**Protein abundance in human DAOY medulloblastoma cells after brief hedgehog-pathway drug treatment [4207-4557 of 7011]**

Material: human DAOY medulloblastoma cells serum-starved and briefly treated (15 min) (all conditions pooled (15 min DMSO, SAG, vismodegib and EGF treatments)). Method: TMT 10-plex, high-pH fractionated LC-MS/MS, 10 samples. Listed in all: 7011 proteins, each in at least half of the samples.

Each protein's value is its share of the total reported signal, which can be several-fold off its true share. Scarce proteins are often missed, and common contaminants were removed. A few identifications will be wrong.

Rank	Gene	Accession	Name	Abundance (ppm)
4207	SPANXB1	Q9NS25	Sperm protein associated with the nucleus on the X chromosome B1	37
4208	ITGB5	P18084	Integrin beta-5	37
4209	TTC33	Q6PID6	Tetratricopeptide repeat protein 33	37
4210	SNUPN	O95149	Snurportin-1	37
4211	FMNL3	Q8IVF7	Formin-like protein 3	37
4212	GPALPP1	Q8IXQ4	GPALPP motifs-containing protein 1	37
4213	PRRT3	Q5FWE3	Proline-rich transmembrane protein 3	37
4214	PCYT1B	Q9Y5K3	Choline-phosphate cytidylyltransferase B	37
4215	ZNF706	Q9Y5V0	Zinc finger protein 706	37
4216	HIP1R	O75146	Huntingtin-interacting protein 1-related protein	37
4217	C3	P01024	Complement C3	37
4218	STON1	Q9Y6Q2	Stonin-1	37
4219	ZFC3H1	O60293	Zinc finger C3H1 domain-containing protein	37
4220	GTPBP10	A4D1E9	GTP-binding protein 10	37
4221	RBM19	Q9Y4C8	Probable RNA-binding protein 19	37
4222	CXADR	P78310	Coxsackievirus and adenovirus receptor	37
4223	NDUFAF3	Q9BU61	NADH dehydrogenase [ubiquinone] 1 alpha subcomplex assembly factor 3	37
4224	CTH	P32929	Cystathionine gamma-lyase	37
4225	DDX51	Q8N8A6	ATP-dependent RNA helicase DDX51	37
4226	RNF213	Q63HN8	E3 ubiquitin-protein ligase RNF213	37
4227	MCFD2	Q8NI22	Multiple coagulation factor deficiency protein 2	37
4228	MIEN1	Q9BRT3	Migration and invasion enhancer 1	37
4229	CCDC127	Q96BQ5	Coiled-coil domain-containing protein 127	37
4230	TRAFD1	O14545	TRAF-type zinc finger domain-containing protein 1	37
4231	GEMIN8	Q9NWZ8	Gem-associated protein 8	37
4232	SMO	Q99835	Protein smoothened	37
4233	TSSC4	Q9Y5U2	U5 small nuclear ribonucleoprotein TSSC4	37
4234	ZKSCAN1	P17029	Zinc finger protein with KRAB and SCAN domains 1	37
4235	SFXN2	Q96NB2	Sideroflexin-2	37
4236	OGFOD1	Q8N543	Prolyl 3-hydroxylase OGFOD1	37
4237	MALT1	Q9UDY8	Mucosa-associated lymphoid tissue lymphoma translocation protein 1	37
4238	NCAPH2	Q6IBW4	Condensin-2 complex subunit H2	37
4239	GCA	P28676	Grancalcin	37
4240	MCAT	Q8IVS2	Malonyl-CoA-acyl carrier protein transacylase, mitochondrial	37
4241	PM20D2	Q8IYS1	Xaa-Arg dipeptidase	37
4242	UBAC1	Q9BSL1	Ubiquitin-associated domain-containing protein 1	37
4243	ASAH1	Q13510	Acid ceramidase	37
4244	POP4	O95707	Ribonuclease P protein subunit p29	37
4245	NECAP1	Q8NC96	Adaptin ear-binding coat-associated protein 1	37
4246	SLC25A29	Q8N8R3	Mitochondrial basic amino acids transporter	37
4247	MRPL36	Q9P0J6	Large ribosomal subunit protein bL36m	37
4248	CBX8	Q9HC52	Chromobox protein homolog 8	37
4249	BUD13	Q9BRD0	BUD13 homolog	37
4250	DTNBP1	Q96EV8	Dysbindin	37
4251	TTC19	Q6DKK2	Tetratricopeptide repeat protein 19, mitochondrial	37
4252	SCD	O00767	Stearoyl-CoA desaturase	37
4253	GPSM2	P81274	G-protein-signaling modulator 2	37
4254	PAXX	Q9BUH6	Protein PAXX	37
4255	SNX7	Q9UNH6	Sorting nexin-7	37
4256	PICK1	Q9NRD5	PRKCA-binding protein	37
4257	COQ8A	Q8NI60	Atypical kinase COQ8A, mitochondrial	37
4258	AGA	P20933	N(4)-(beta-N-acetylglucosaminyl)-L-asparaginase	37
4259	TBC1D4	O60343	TBC1 domain family member 4	37
4260	SRD5A3	Q9H8P0	Polyprenal reductase	37
4261	LAMB2	P55268	Laminin subunit beta-2	37
4262	MTIF3	Q9H2K0	Translation initiation factor IF-3, mitochondrial	37
4263	DXO	O77932	Decapping and exoribonuclease protein	37
4264	RPS6KB1	P23443	Ribosomal protein S6 kinase beta-1	37
4265	ARMC9	Q7Z3E5	LisH domain-containing protein ARMC9	37
4266	POLR1C	O15160	DNA-directed RNA polymerases I and III subunit RPAC1	36
4267	TPST1	O60507	Protein-tyrosine sulfotransferase 1	36
4268	RAC2	P15153	Ras-related C3 botulinum toxin substrate 2	36
4269	ERI1	Q8IV48	3'-5' exoribonuclease 1	36
4270	ECD	O95905	Protein ecdysoneless homolog	36
4271	HAUS3	Q68CZ6	HAUS augmin-like complex subunit 3	36
4272	SCAI	Q8N9R8	Protein SCAI	36
4273	CEP55	Q53EZ4	Centrosomal protein of 55 kDa	36
4274	CDH11	P55287	Cadherin-11	36
4275	BRF1	Q92994	Transcription factor IIIB 90 kDa subunit	36
4276	FBXL18	Q96ME1	F-box/LRR-repeat protein 18	36
4277	CDAN1	Q8IWY9	Codanin-1	36
4278	STK3	Q13188	Serine/threonine-protein kinase 3	36
4279	CSTF2T	Q9H0L4	Cleavage stimulation factor subunit 2 tau variant	36
4280	PDE6D	O43924	Retinal rod rhodopsin-sensitive cGMP 3',5'-cyclic phosphodiesterase subunit delta	36
4281	RIGI	O95786	Antiviral innate immune response receptor RIG-I	36
4282	ZMYM2	Q9UBW7	Zinc finger MYM-type protein 2	36
4283	CNNM3	Q8NE01	Metal transporter CNNM3	36
4284	COMMD1	Q8N668	COMM domain-containing protein 1	36
4285	TMX3	Q96JJ7	Protein disulfide-isomerase TMX3	36
4286	PRIM2	P49643	DNA primase large subunit	36
4287	CEPT1	Q9Y6K0	Choline/ethanolaminephosphotransferase 1	36
4288	ADAM10	O14672	Disintegrin and metalloproteinase domain-containing protein 10	36
4289	KIF20A	O95235	Kinesin-like protein KIF20A	36
4290	ATG101	Q9BSB4	Autophagy-related protein 101	36
4291	DCAF7	P61962	DDB1- and CUL4-associated factor 7	36
4292	REL	Q04864	Proto-oncogene c-Rel	36
4293	HGSNAT	Q68CP4	Heparan-alpha-glucosaminide N-acetyltransferase	36
4294	TCAF2	A6NFQ2	TRPM8 channel-associated factor 2	36
4295	ROBO1	Q9Y6N7	Roundabout homolog 1	36
4296	CIZ1	Q9ULV3	Cip1-interacting zinc finger protein	36
4297	GSTM2	P28161	Glutathione S-transferase Mu 2	36
4298	PPM1F	P49593	Protein phosphatase 1F	36
4299	CRIPT	Q9P021	Cysteine-rich PDZ-binding protein	36
4300	TEP1	Q99973	Telomerase protein component 1	36
4301	MCRS1	Q96EZ8	Microspherule protein 1	36
4302	CKAP2	Q8WWK9	Cytoskeleton-associated protein 2	36
4303	CORO1A	P31146	Coronin-1A	36
4304	WDR81	Q562E7	WD repeat-containing protein 81	36
4305	CANT1	Q8WVQ1	Soluble calcium-activated nucleotidase 1	36
4306	SLC16A3	O15427	Monocarboxylate transporter 4	36
4307	GGA3	Q9NZ52	ADP-ribosylation factor-binding protein GGA3	36
4308	MAPK12	P53778	Mitogen-activated protein kinase 12	36
4309	TTC38	Q5R3I4	Tetratricopeptide repeat protein 38	36
4310	FNTA	P49354	Protein farnesyltransferase/geranylgeranyltransferase type-1 subunit alpha	36
4311	OSBPL2	Q9H1P3	Oxysterol-binding protein-related protein 2	36
4312	KAT14	Q9H8E8	Cysteine-rich protein 2-binding protein	36
4313	PDCD2L	Q9BRP1	Programmed cell death protein 2-like	36
4314	MPG	P29372	DNA-3-methyladenine glycosylase	36
4315	COX20	Q5RI15	Cytochrome c oxidase assembly protein COX20, mitochondrial	36
4316	GMPPB	Q9Y5P6	Mannose-1-phosphate guanylyltransferase catalytic subunit beta	36
4317	HDDC2	Q7Z4H3	5'-deoxynucleotidase HDDC2	36
4318	URB2	Q14146	Unhealthy ribosome biogenesis protein 2 homolog	36
4319	TRMT2A	Q8IZ69	tRNA (uracil-5-)-methyltransferase homolog A	36
4320	MRPL18	Q9H0U6	Large ribosomal subunit protein uL18m	36
4321	RAB11B	Q15907	Ras-related protein Rab-11B	36
4322	IFT81	Q8WYA0	Intraflagellar transport protein 81 homolog	36
4323	RRP36	Q96EU6	Ribosomal RNA processing protein 36 homolog	36
4324	GLI3	P10071	Transcriptional activator GLI3	35
4325	APTX	Q7Z2E3	Aprataxin	35
4326	RNF25	Q96BH1	E3 ubiquitin-protein ligase RNF25	35
4327	MLH1	P40692	DNA mismatch repair protein Mlh1	35
4328	KLHL7	Q8IXQ5	Kelch-like protein 7	35
4329	DDX60	Q8IY21	Probable ATP-dependent RNA helicase DDX60	35
4330	TMEM30A	Q9NV96	Cell cycle control protein 50A	35
4331	ZBED1	O96006	E3 SUMO-protein ligase ZBED1	35
4332	TAB1	Q15750	TGF-beta-activated kinase 1 and MAP3K7-binding protein 1	35
4333	HOMER1	Q86YM7	Homer protein homolog 1	35
4334	EPB41L1	Q9H4G0	Band 4.1-like protein 1	35
4335	CBL	P22681	E3 ubiquitin-protein ligase CBL	35
4336	MPP2	Q14168	MAGUK p55 subfamily member 2	35
4337	PDE4D	Q08499	3',5'-cyclic-AMP phosphodiesterase 4D	35
4338	INTS4	Q96HW7	Integrator complex subunit 4	35
4339	FRA10AC1	Q70Z53	Protein FRA10AC1	35
4340	SCD5	Q86SK9	Stearoyl-CoA desaturase 5	35
4341	CAND2	O75155	Cullin-associated NEDD8-dissociated protein 2	35
4342	RAF1	P04049	RAF proto-oncogene serine/threonine-protein kinase	35
4343	MINPP1	Q9UNW1	Multiple inositol polyphosphate phosphatase 1	35
4344	GPX7	Q96SL4	Glutathione peroxidase 7	35
4345	SLMAP	Q14BN4	Sarcolemmal membrane-associated protein	35
4346	USP22	Q9UPT9	Ubiquitin carboxyl-terminal hydrolase 22	35
4347	PPP2R1B	P30154	Serine/threonine-protein phosphatase 2A 65 kDa regulatory subunit A beta isoform	35
4348	NRDE2	Q9H7Z3	Nuclear exosome regulator NRDE2	35
4349	TRAF6	Q9Y4K3	TNF receptor-associated factor 6	35
4350	KLHL11	Q9NVR0	Kelch-like protein 11	35
4351	Q6ZSR9	Q6ZSR9	Uncharacterized protein FLJ45252	35
4352	POLR3A	O14802	DNA-directed RNA polymerase III subunit RPC1	35
4353	ASDURF	L0R819	ASNSD1 upstream open reading frame protein	35
4354	AGO3	Q9H9G7	Protein argonaute-3	35
4355	YJU2	Q9BW85	Splicing factor YJU2	35
4356	POLR1G	O15446	DNA-directed RNA polymerase I subunit RPA34	35
4357	NAA35	Q5VZE5	N-alpha-acetyltransferase 35, NatC auxiliary subunit	35
4358	OTULIN	Q96BN8	Ubiquitin thioesterase otulin	35
4359	NMI	Q13287	N-myc-interactor	35
4360	ARL14EP	Q8N8R7	ARL14 effector protein	35
4361	SPANXA1	Q9NS26	Sperm protein associated with the nucleus on the X chromosome A	35
4362	IDI1	Q13907	Isopentenyl-diphosphate Delta-isomerase 1	35
4363	CLASRP	Q8N2M8	CLK4-associating serine/arginine rich protein	35
4364	TPBG	Q13641	Trophoblast glycoprotein	35
4365	RABGGTB	P53611	Geranylgeranyl transferase type-2 subunit beta	35
4366	TRIM21	P19474	E3 ubiquitin-protein ligase TRIM21	35
4367	MAPK9	P45984	Mitogen-activated protein kinase 9	35
4368	USP13	Q92995	Ubiquitin carboxyl-terminal hydrolase 13	35
4369	IFIT1	P09914	Antiviral innate immune response effector IFIT1	35
4370	PLXNA1	Q9UIW2	Plexin-A1	35
4371	DLGAP4	Q9Y2H0	Disks large-associated protein 4	35
4372	BIRC2	Q13490	Baculoviral IAP repeat-containing protein 2	35
4373	MAPRE3	Q9UPY8	Microtubule-associated protein RP/EB family member 3	35
4374	BCAM	P50895	Basal cell adhesion molecule	35
4375	MRPS14	O60783	Small ribosomal subunit protein uS14m	35
4376	TMEM41A	Q96HV5	Transmembrane protein 41A	35
4377	PNMA1	Q8ND90	Paraneoplastic antigen Ma1	35
4378	WDR91	A4D1P6	WD repeat-containing protein 91	35
4379	ITPR1	Q14643	Inositol 1,4,5-trisphosphate-gated calcium channel ITPR1	35
4380	MTHFR	P42898	Methylenetetrahydrofolate reductase (NADPH)	35
4381	ARHGEF18	Q6ZSZ5	Rho guanine nucleotide exchange factor 18	35
4382	RALGAPA1	Q6GYQ0	Ral GTPase-activating protein subunit alpha-1	35
4383	ELK1	P19419	ETS domain-containing protein Elk-1	35
4384	COL4A2	P08572	Collagen alpha-2(IV) chain	35
4385	EHBP1	Q8NDI1	EH domain-binding protein 1	35
4386	SYNRG	Q9UMZ2	Synergin gamma	35
4387	KIF22	Q14807	Kinesin-like protein KIF22	35
4388	BAG1	Q99933	BAG family molecular chaperone regulator 1	35
4389	URB1	O60287	Nucleolar pre-ribosomal-associated protein 1	35
4390	MELK	Q14680	Maternal embryonic leucine zipper kinase	35
4391	MARK2	Q7KZI7	Serine/threonine-protein kinase MARK2	35
4392	EXOSC9	Q06265	Exosome complex component RRP45	35
4393	SV2A	Q7L0J3	Synaptic vesicle glycoprotein 2A	35
4394	TRAPPC2L	Q9UL33	Trafficking protein particle complex subunit 2-like protein	35
4395	SENP6	Q9GZR1	Sentrin-specific protease 6	35
4396	TCL1A	P56279	T-cell leukemia/lymphoma protein 1A	35
4397	RPIA	P49247	Ribose-5-phosphate isomerase	35
4398	ZC3HAV1L	Q96H79	Zinc finger CCCH-type antiviral protein 1-like	35
4399	DHX8	Q14562	ATP-dependent RNA helicase DHX8	35
4400	AGPAT2	O15120	1-acyl-sn-glycerol-3-phosphate acyltransferase beta	35
4401	RAPGEF6	Q8TEU7	Rap guanine nucleotide exchange factor 6	35
4402	EPDR1	Q9UM22	Mammalian ependymin-related protein 1	35
4403	IKBKB	O14920	Inhibitor of nuclear factor kappa-B kinase subunit beta	35
4404	INTS12	Q96CB8	Integrator complex subunit 12	35
4405	C17orf75	Q9HAS0	Protein Njmu-R1	35
4406	DSN1	Q9H410	Kinetochore-associated protein DSN1 homolog	35
4407	TSPAN3	O60637	Tetraspanin-3	34
4408	TAB2	Q9NYJ8	TGF-beta-activated kinase 1 and MAP3K7-binding protein 2	34
4409	BRD9	Q9H8M2	Bromodomain-containing protein 9	34
4410	HSDL1	Q3SXM5	Inactive hydroxysteroid dehydrogenase-like protein 1	34
4411	GNB1	P62873	Guanine nucleotide-binding protein G(I)/G(S)/G(T) subunit beta-1	34
4412	CA13	Q8N1Q1	Carbonic anhydrase 13	34
4413	ADA	P00813	Adenosine deaminase	34
4414	PAPOLA	P51003	Poly(A) polymerase alpha	34
4415	ZBTB8OS	Q8IWT0	Protein archease	34
4416	MED20	Q9H944	Mediator of RNA polymerase II transcription subunit 20	34
4417	NOPCHAP1	Q8N5I9	NOP protein chaperone 1	34
4418	TAF12	Q16514	Transcription initiation factor TFIID subunit 12	34
4419	PHC3	Q8NDX5	Polyhomeotic-like protein 3	34
4420	MED16	Q9Y2X0	Mediator of RNA polymerase II transcription subunit 16	34
4421	BAZ2A	Q9UIF9	Bromodomain adjacent to zinc finger domain protein 2A	34
4422	ATG14	Q6ZNE5	Beclin 1-associated autophagy-related key regulator	34
4423	ZNF609	O15014	Zinc finger protein 609	34
4424	GKAP1	Q5VSY0	G kinase-anchoring protein 1	34
4425	TUT4	Q5TAX3	Terminal uridylyltransferase 4	34
4426	MEN1	O00255	Menin	34
4427	ARL1	P40616	ADP-ribosylation factor-like protein 1	34
4428	QRSL1	Q9H0R6	Glutamyl-tRNA(Gln) amidotransferase subunit A, mitochondrial	34
4429	RETREG2	Q8NC44	Reticulophagy regulator 2	34
4430	CARS2	Q9HA77	Probable cysteine--tRNA ligase, mitochondrial	34
4431	DPYD	Q12882	Dihydropyrimidine dehydrogenase [NADP(+)]	34
4432	ODR4	Q5SWX8	Protein odr-4 homolog	34
4433	KNOP1	Q1ED39	Lysine-rich nucleolar protein 1	34
4434	RFLNA	Q6ZTI6	Refilin-A	34
4435	BCAS3	Q9H6U6	BCAS3 microtubule associated cell migration factor	34
4436	HSPA12A	O43301	Heat shock 70 kDa protein 12A	34
4437	CLASP2	O75122	CLIP-associating protein 2	34
4438	SP100	P23497	Nuclear autoantigen Sp-100	34
4439	ARMCX3	Q9UH62	Armadillo repeat-containing X-linked protein 3	34
4440	RAB9A	P51151	Ras-related protein Rab-9A	34
4441	SCLY	Q96I15	Selenocysteine lyase	34
4442	NFRKB	Q6P4R8	Nuclear factor related to kappa-B-binding protein	34
4443	CARHSP1	Q9Y2V2	Calcium-regulated heat-stable protein 1	34
4444	DYNLRB1	Q9NP97	Dynein light chain roadblock-type 1	34
4445	ZNF346	Q9UL40	Zinc finger protein 346	34
4446	AMOTL1	Q8IY63	Angiomotin-like protein 1	34
4447	TACC2	O95359	Transforming acidic coiled-coil-containing protein 2	34
4448	POLG2	Q9UHN1	DNA polymerase subunit gamma-2	34
4449	MTHFD1L	Q6UB35	Monofunctional C1-tetrahydrofolate synthase, mitochondrial	34
4450	DENND6A	Q8IWF6	Protein DENND6A	34
4451	S100A16	Q96FQ6	Protein S100-A16	33
4452	NRP2	O60462	Neuropilin-2	33
4453	NADSYN1	Q6IA69	Glutamine-dependent NAD(+) synthetase	33
4454	PRMT7	Q9NVM4	Protein arginine N-methyltransferase 7	33
4455	DCAF1	Q9Y4B6	DDB1- and CUL4-associated factor 1	33
4456	TDG	Q13569	G/T mismatch-specific thymine DNA glycosylase	33
4457	RANBP10	Q6VN20	Ran-binding protein 10	33
4458	ALKBH4	Q9NXW9	Alpha-ketoglutarate-dependent dioxygenase alkB homolog 4	33
4459	RCC1L	Q96I51	RCC1-like G exchanging factor-like protein	33
4460	TGS1	Q96RS0	Trimethylguanosine synthase	33
4461	AFG2B	Q9BVQ7	ATPase family gene 2 protein homolog B	33
4462	GPRASP2	Q96D09	G-protein coupled receptor-associated sorting protein 2	33
4463	PTPN14	Q15678	Tyrosine-protein phosphatase non-receptor type 14	33
4464	KIF15	Q9NS87	Kinesin-like protein KIF15	33
4465	THADA	Q6YHU6	tRNA (32-2'-O)-methyltransferase regulator THADA	33
4466	DNAJB12	Q9NXW2	DnaJ homolog subfamily B member 12	33
4467	EXOC6	Q8TAG9	Exocyst complex component 6	33
4468	TELO2	Q9Y4R8	Telomere length regulation protein TEL2 homolog	33
4469	RAB24	Q969Q5	Ras-related protein Rab-24	33
4470	TYW3	Q6IPR3	tRNA wybutosine-synthesizing protein 3 homolog	33
4471	DSCC1	Q9BVC3	Sister chromatid cohesion protein DCC1	33
4472	SMYD3	Q9H7B4	Histone-lysine N-methyltransferase SMYD3	33
4473	RAB27A	P51159	Ras-related protein Rab-27A	33
4474	MRPL35	Q9NZE8	Large ribosomal subunit protein bL35m	33
4475	CASP9	P55211	Caspase-9	33
4476	OSBPL3	Q9H4L5	Oxysterol-binding protein-related protein 3	33
4477	IRF9	Q00978	Interferon regulatory factor 9	33
4478	COL14A1	Q05707	Collagen alpha-1(XIV) chain	33
4479	CACTIN	Q8WUQ7	Splicing factor Cactin	33
4480	PHACTR4	Q8IZ21	Phosphatase and actin regulator 4	33
4481	MOCS3	O95396	Adenylyltransferase and sulfurtransferase MOCS3	33
4482	TMCO3	Q6UWJ1	Transmembrane and coiled-coil domain-containing protein 3	33
4483	MORF4L2	Q15014	Mortality factor 4-like protein 2	33
4484	NSMCE2	Q96MF7	E3 SUMO-protein ligase NSE2	33
4485	PTER	Q96BW5	N-acetyltaurine hydrolase	33
4486	SCAMP4	Q969E2	Secretory carrier-associated membrane protein 4	33
4487	MIPEP	Q99797	Mitochondrial intermediate peptidase	33
4488	RWDD4	Q6NW29	RWD domain-containing protein 4	33
4489	PIK3C3	Q8NEB9	Phosphatidylinositol 3-kinase catalytic subunit type 3	33
4490	SBNO1	A3KN83	Protein strawberry notch homolog 1	33
4491	ATAD3B	Q5T9A4	ATPase family AAA domain-containing protein 3B	33
4492	GSTM4	Q03013	Glutathione S-transferase Mu 4	33
4493	TAX1BP3	O14907	Tax1-binding protein 3	33
4494	TRAPPC5	Q8IUR0	Trafficking protein particle complex subunit 5	33
4495	MLKL	Q8NB16	Mixed lineage kinase domain-like protein	33
4496	PRPF38A	Q8NAV1	Pre-mRNA-splicing factor 38A	33
4497	ABCB10	Q9NRK6	ATP-binding cassette sub-family B member 10, mitochondrial	33
4498	ASMTL	O95671	Probable bifunctional dTTP/UTP pyrophosphatase/methyltransferase protein	33
4499	APOBEC3G	Q9HC16	DNA dC->dU-editing enzyme APOBEC-3G	33
4500	POLR3B	Q9NW08	DNA-directed RNA polymerase III subunit RPC2	33
4501	TAF5	Q15542	Transcription initiation factor TFIID subunit 5	33
4502	SNX13	Q9Y5W8	Sorting nexin-13	33
4503	NPC1	O15118	NPC intracellular cholesterol transporter 1	33
4504	YES1	P07947	Tyrosine-protein kinase Yes	33
4505	DYNC2H1	Q8NCM8	Cytoplasmic dynein 2 heavy chain 1	33
4506	AP4E1	Q9UPM8	AP-4 complex subunit epsilon-1	33
4507	PTP4A2	Q12974	Protein tyrosine phosphatase type IVA 2	33
4508	GPN1	Q9HCN4	GPN-loop GTPase 1	33
4509	WDR37	Q9Y2I8	WD repeat-containing protein 37	33
4510	SRCAP	Q6ZRS2	Helicase SRCAP	33
4511	NCEH1	Q6PIU2	Neutral cholesterol ester hydrolase 1	33
4512	GAS7	O60861	Growth arrest-specific protein 7	33
4513	CHD5	Q8TDI0	Chromodomain-helicase-DNA-binding protein 5	33
4514	MSRA	Q9UJ68	Mitochondrial peptide methionine sulfoxide reductase	33
4515	SUDS3	Q9H7L9	Sin3 histone deacetylase corepressor complex component SDS3	33
4516	MCRIP1	C9JLW8	Mapk-regulated corepressor-interacting protein 1	32
4517	IGF1R	P08069	Insulin-like growth factor 1 receptor	32
4518	HELLS	Q9NRZ9	Lymphoid-specific helicase	32
4519	OSBPL1A	Q9BXW6	Oxysterol-binding protein-related protein 1	32
4520	SASH1	O94885	SAM and SH3 domain-containing protein 1	32
4521	GORAB	Q5T7V8	RAB6-interacting golgin	32
4522	CDIPT	O14735	CDP-diacylglycerol--inositol 3-phosphatidyltransferase	32
4523	STOM	P27105	Stomatin	32
4524	FGD5	Q6ZNL6	FYVE, RhoGEF and PH domain-containing protein 5	32
4525	CNTRL	Q7Z7A1	Centriolin	32
4526	TP53I3	Q53FA7	Quinone oxidoreductase PIG3	32
4527	DUSP12	Q9UNI6	Dual specificity protein phosphatase 12	32
4528	EVI5L	Q96CN4	EVI5-like protein	32
4529	COQ6	Q9Y2Z9	Ubiquinone biosynthesis monooxygenase COQ6, mitochondrial	32
4530	NKTR	P30414	NK-tumor recognition protein	32
4531	TPK1	Q9H3S4	Thiamine pyrophosphokinase 1	32
4532	LTV1	Q96GA3	Protein LTV1 homolog	32
4533	ITGB3	P05106	Integrin beta-3	32
4534	DMXL2	Q8TDJ6	DmX-like protein 2	32
4535	WDFY1	Q8IWB7	WD repeat and FYVE domain-containing protein 1	32
4536	SAMD9	Q5K651	Sterile alpha motif domain-containing protein 9	32
4537	SVBP	Q8N300	Small vasohibin-binding protein	32
4538	PIK3C2A	O00443	Phosphatidylinositol 4-phosphate 3-kinase C2 domain-containing subunit alpha	32
4539	NRF1	Q16656	Nuclear respiratory factor 1	32
4540	TTF2	Q9UNY4	Transcription termination factor 2	32
4541	MRPS16	Q9Y3D3	Small ribosomal subunit protein bS16m	32
4542	TPP1	O14773	Tripeptidyl-peptidase 1	32
4543	PCCB	P05166	Propionyl-CoA carboxylase beta chain, mitochondrial	32
4544	TOP3B	O95985	DNA topoisomerase 3-beta-1	32
4545	MORC2	Q9Y6X9	ATPase MORC2	32
4546	TRIAP1	O43715	TP53-regulated inhibitor of apoptosis 1	32
4547	ULBP2	Q9BZM5	UL16-binding protein 2	32
4548	GTF2H4	Q92759	General transcription factor IIH subunit 4	32
4549	HMGCS1	Q01581	Hydroxymethylglutaryl-CoA synthase, cytoplasmic	32
4550	GALNT1	Q10472	Polypeptide N-acetylgalactosaminyltransferase 1	32
4551	GPATCH1	Q9BRR8	G patch domain-containing protein 1	32
4552	CLCN7	P51798	H(+)/Cl(-) exchange transporter 7	32
4553	TBC1D7	Q9P0N9	TBC1 domain family member 7	32
4554	FMNL2	Q96PY5	Formin-like protein 2	32
4555	PIP4K2B	P78356	Phosphatidylinositol 5-phosphate 4-kinase type-2 beta	32
4556	FAM76B	Q5HYJ3	Protein FAM76B	32
4557	MRPL32	Q9BYC8	Large ribosomal subunit protein bL32m	32